Protein content of Montipora capitata coral nubbins held at ambient temperature, late time point

Colonies of the rice coral Montipora capitata from Kāne'ohe Bay, Hawai'i, were split in two. One half was heated to 30°C for three weeks to induce bleaching, and the other half stayed at ambient 25°C as a control. This sample is a cross-section of a control nubbin, tissue and skeleton together, taken at a late time point during the months after the heat treatment. A coral nubbin is a holobiont: the animal host plus its photosynthetic dinoflagellate symbionts (Symbiodiniaceae), which are lost when a coral bleaches.

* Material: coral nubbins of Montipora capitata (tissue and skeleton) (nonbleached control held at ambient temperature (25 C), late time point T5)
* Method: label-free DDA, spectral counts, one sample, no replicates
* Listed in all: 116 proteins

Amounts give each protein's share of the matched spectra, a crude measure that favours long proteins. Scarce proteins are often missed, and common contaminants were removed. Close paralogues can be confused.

P5673_020612 (Actin-3) from Acropora cervicornis: 17%; PEVE_00018789 (Core Histone H2A/H2B/H3 domain-containing protein) from Porites evermanni: 9.1%; SCF082_LOCUS28545 (Chloroplastic (PCP)) from Durusdinium trenchii: 8.6%; PEVE_00024901 (H15 domain-containing protein) from Porites evermanni: 5.9%; P5673_001402 (Tubulin beta chain) from Acropora cervicornis: 5.1%; LOC100533261 (Tubulin alpha chain) from Aplysia californica: 4%; PEVE_00034004 (Actin) from Porites evermanni: 3.6%; P5673_011710 (ATP synthase subunit beta) from Acropora cervicornis: 2.5%; P62803 (Histone H4) from Aplysia californica: 2.3%; PEVE_00020564 (Ubiquitin-like domain-containing protein) from Porites evermanni: 1.8%; rbcL (Ribulose bisphosphate carboxylase) from Symbiodinium sp.: 1.3%; C1SCF055_LOCUS9760 (Heat shock protein 70) from Cladocopium goreaui: 1.2%; SCF082_LOCUS3972 (Uncharacterized protein) from Durusdinium trenchii: 1.1%; PEVE_00004018 (ATP synthase subunit alpha) from Porites evermanni: 1.1%; P5673_005101 (ADP-ribosylation factor 1-like 2) from Acropora cervicornis: 1.1%; eef1ao (Elongation factor 1-alpha, oocyte form) from Xenopus laevis: 0.94%; P5673_003753 (Endoplasmin) from Acropora cervicornis: 0.9%; P5673_023003 (Endoplasmic reticulum chaperone BiP) from Acropora cervicornis: 0.75%; his-3 (Histone H2A) from Caenorhabditis elegans: 0.75%; A0AAD9PW44 (Radixin) from Acropora cervicornis: 0.68%.
A0AAD9QPL0 (Ras-related protein Rab-11A) from Acropora cervicornis: 0.64%; P5673_019991 (Calmodulin) from Acropora cervicornis: 0.6%; P5673_001864 (Vacuolar proton pump subunit B) from Acropora cervicornis: 0.56%; A0A9P1M4D3 (14-3-3-like protein A (14-3-3A)) from Cladocopium goreaui: 0.56%; PEVE_00037281 (Uncharacterized protein) from Porites evermanni: 0.56%; C1SCF055_LOCUS9277 (Glyceraldehyde-3-phosphate dehydrogenase, chloroplastic (NAD(P)-dependent glyceraldehyde-3-phosphat e dehydrogenase)) from Cladocopium goreaui: 0.56%; P5673_023777 (Ras-related protein Rab-2) from Acropora cervicornis: 0.53%; SCF082_LOCUS3879 (Chloroplastic (PCP)) from Durusdinium trenchii: 0.49%; LOC101854093 (Serine/threonine-protein phosphatase) from Aplysia californica: 0.49%; P5673_032104 (vesicle-fusing ATPase) from Acropora cervicornis: 0.49%; P5673_005345 (Small ribosomal subunit protein eS28) from Acropora cervicornis: 0.45%; P5673_006194 (Cytosolic non-specific dipeptidase) from Acropora cervicornis: 0.45%; SCF082_LOCUS16921 (Chloroplastic (OEE1)) from Durusdinium trenchii: 0.45%; P5673_010052 (Peroxiredoxin-6) from Acropora cervicornis: 0.41%; LOC101850128 (40S ribosomal protein S3) from Aplysia californica: 0.41%; P5673_004726 (thioredoxin-dependent peroxiredoxin) from Acropora cervicornis: 0.41%; CCMP2556_LOCUS11497 (Phosphoglycerate kinase) from Durusdinium trenchii: 0.41%; P5673_008903 (Mechanosensory protein 2) from Acropora cervicornis: 0.41%; PEVE_00002968 (Ras-related protein Rab-7a) from Porites evermanni: 0.41%; CCMP2556_LOCUS52973 (alpha-amylase) from Durusdinium trenchii: 0.38%.
P5673_024936 (Neurocalcin-like protein) from Acropora cervicornis: 0.38%; PEVE_00001961 (NAD(P)(+)--arginine ADP-ribosyltransferase) from Porites evermanni: 0.38%; C1SCF055_LOCUS5821 (Peridinin-chlorophyll a-binding protein, chloroplastic) from Cladocopium goreaui: 0.38%; P5673_025996 (Peptidyl-prolyl cis-trans isomerase) from Acropora cervicornis: 0.38%; P5673_021164 (Glutamine synthetase) from Acropora cervicornis: 0.34%; PEVE_00019588 (Histidine kinase/HSP90-like ATPase domain-containing protein) from Porites evermanni: 0.3%; RpS14a (Small ribosomal subunit protein uS11A) from Drosophila melanogaster: 0.3%; P5673_024650 (Succinate-semialdehyde dehydrogenase) from Acropora cervicornis: 0.3%; P5673_021381 (Glyceraldehyde-3-phosphate dehydrogenase) from Acropora cervicornis: 0.3%; A0AAD9Q7Z3 (Guanine nucleotide-binding protein G(I)/G(S)/G(T) subunit beta-1) from Acropora cervicornis: 0.3%; P5673_009254 (Sodium/potassium-transporting ATPase subunit alpha) from Acropora cervicornis: 0.3%; SCF082_LOCUS8376 (isocitrate lyase) from Durusdinium trenchii: 0.3%; PEVE_00044380 (Calcium-transporting ATPase) from Porites evermanni: 0.3%; CCMP2556_LOCUS22887 (PDZ domain-containing protein) from Durusdinium trenchii: 0.3%; P5673_021839 (Clathrin heavy chain) from Acropora cervicornis: 0.26%; P5673_009812 (Isocitrate dehydrogenase) from Acropora cervicornis: 0.26%; C1SCF055_LOCUS25398 (Photosystem I reaction center subunit IV, chloroplastic (PSI-E) (P30 protein) (Photosystem I 8.1 kDa protein)) from Cladocopium goreaui: 0.26%; SCF082_LOCUS37565 (Phosphoribulokinase) from Durusdinium trenchii: 0.26%; P5673_021639 (Enolase) from Acropora cervicornis: 0.26%; P5673_026346 (Prohibitin) from Acropora cervicornis: 0.23%.
P5673_005880 (RuvB-like helicase) from Acropora cervicornis: 0.23%; A0ABP0J160 (Rieske domain-containing protein) from Durusdinium trenchii: 0.23%; PEVE_00018046 (thioredoxin-dependent peroxiredoxin) from Porites evermanni: 0.23%; A0A1Q9DPP2 (Photosystem I iron-sulfur center) from Symbiodinium microadriaticum: 0.23%; PEVE_00027469 (Small ribosomal subunit protein uS13) from Porites evermanni: 0.23%; A0A1Q9EDF0 (Cytochrome b5 isoform A) from Symbiodinium microadriaticum: 0.23%; P5673_015497 (Ras-related protein Rab-5B) from Acropora cervicornis: 0.19%; P5673_009466 (Coatomer subunit delta) from Acropora cervicornis: 0.19%; P5673_007829 (Elongation factor 2) from Acropora cervicornis: 0.19%; LOC101860262 (Tubulin beta chain) from Aplysia californica: 0.19%; P5673_028642 (Probable glutamine--tRNA ligase) from Acropora cervicornis: 0.19%; A0AAD9VBS6 (26S proteasome regulatory subunit 6A) from Acropora cervicornis: 0.19%; PEVE_00009651 (Heat shock protein 60) from Porites evermanni: 0.19%; P5673_022092 (60S ribosomal protein L31) from Acropora cervicornis: 0.19%; C1SCF055_LOCUS41222 (Fumarate reductase) from Cladocopium goreaui: 0.19%; P5673_015857 (26S proteasome regulatory subunit 8) from Acropora cervicornis: 0.19%; SCF082_LOCUS5712 (Glycosomal (GAPDH)) from Durusdinium trenchii: 0.19%; P5673_010171 (Ras-related protein Rab-14) from Acropora cervicornis: 0.15%; LOC101851042 (RNA helicase) from Aplysia californica: 0.15%; P5673_023050 (Electron transfer flavoprotein subunit alpha) from Acropora cervicornis: 0.15%.
P5673_008276 (Heat shock protein HSP 90-alpha 1) from Acropora cervicornis: 0.15%; P5673_008983 (Spectrin alpha chain) from Acropora cervicornis: 0.15%; P5673_001303 (H(+)-transporting two-sector ATPase) from Acropora cervicornis: 0.15%; P5673_032890 (Glucose-6-phosphate 1-dehydrogenase) from Acropora cervicornis: 0.15%; P5673_004545 (Heterogeneous nuclear ribonucleoprotein Q) from Acropora cervicornis: 0.15%; A0A9P1FGK1 (ferredoxin--NADP(+) reductase) from Cladocopium goreaui: 0.15%; SCF082_LOCUS42131 (Sulfotransfer_1 domain-containing protein) from Durusdinium trenchii: 0.15%; CCMP2556_LOCUS8228 (fructose-bisphosphatase) from Durusdinium trenchii: 0.15%; P5673_003063 (Myosin heavy chain) from Acropora cervicornis: 0.15%; P5673_003812 (Filamin-C) from Acropora cervicornis: 0.15%; CCMP2556_LOCUS26804 (Uncharacterized protein) from Durusdinium trenchii: 0.11%; PEVE_00032896 (ADP/ATP translocase) from Porites evermanni: 0.11%; P5673_016555 (adenosylhomocysteinase) from Acropora cervicornis: 0.11%; MOD1 (Enoyl-[acyl-carrier-protein] reductase) from Symbiodinium microadriaticum: 0.11%; PEVE_00026563 (Glucosamine-6-phosphate isomerase) from Porites evermanni: 0.11%; LOC101854950 (Arp2/3 complex 34 kDa subunit) from Aplysia californica: 0.11%; P5673_012908 (Alpha-centractin) from Acropora cervicornis: 0.11%; P5673_008115 (NAD(P)(+)--arginine ADP-ribosyltransferase) from Acropora cervicornis: 0.11%; SCF082_LOCUS15691 (Chaperone protein dnaK2 (HSP70-2) (Heat shock 70 kDa protein 2) (Heat shock protein 70-2)) from Durusdinium trenchii: 0.11%; P5673_031125 (E1 ubiquitin-activating enzyme) from Acropora cervicornis: 0.11%.
P5673_007295 (dihydropyrimidinase) from Acropora cervicornis: 0.11%; P5673_023946 (U6 snRNA-associated Sm-like protein LSm6) from Acropora cervicornis: 0.11%; P5673_006284 (BTB/POZ domain-containing protein KCTD21) from Acropora cervicornis: 0.11%; P5673_021955 (Major vault protein) from Acropora cervicornis: 0.11%; P5673_026744 (Triosephosphate isomerase) from Acropora cervicornis: 0.11%; PEVE_00014303 (Large ribosomal subunit protein uL23 N-terminal domain-containing protein) from Porites evermanni: 0.11%; A0AAD9Q482 (phosphoenolpyruvate carboxykinase (GTP)) from Acropora cervicornis: 0.11%; P5673_015996 (Alpha-1,4 glucan phosphorylase) from Acropora cervicornis: 0.11%; P5673_023347 (Calreticulin) from Acropora cervicornis: 0.11%; P5673_009938 (glutamine--fructose-6-phosphate transaminase (isomerizing)) from Acropora cervicornis: 0.11%; CCMP2556_LOCUS20322 (Uncharacterized protein) from Durusdinium trenchii: 0.11%; P5673_031074 (Protein disulfide-isomerase) from Acropora cervicornis: 0.11%; P5673_014615 (malate dehydrogenase) from Acropora cervicornis: 0.11%; PEVE_00005576 (Spectrin alpha chain) from Porites evermanni: 0.11%; PEVE_00037398 (Band 7 domain-containing protein) from Porites evermanni: 0.11%; SCF082_LOCUS1385 (DAZ-associated protein 1 (Deleted in azoospermia-associated protein 1) (Proline-rich Vg1 mRNA-binding protein)) from Durusdinium trenchii: 0.11%.

Host actin and histones rank highest, with the symbionts' peridinin-chlorophyll a-binding protein (PCP) third, ahead of the tubulins. Further down are other photosynthetic proteins of the algal symbionts, including the oxygen-evolving enhancer OEE1 and RuBisCO. Values are each protein's share of the sample's spectral counts, not absolute amounts. Proteins were named by similarity to other corals (Acropora, Porites) and to symbiont genera such as Cladocopium and Durusdinium, so species assignments reflect homology rather than the exact source organism.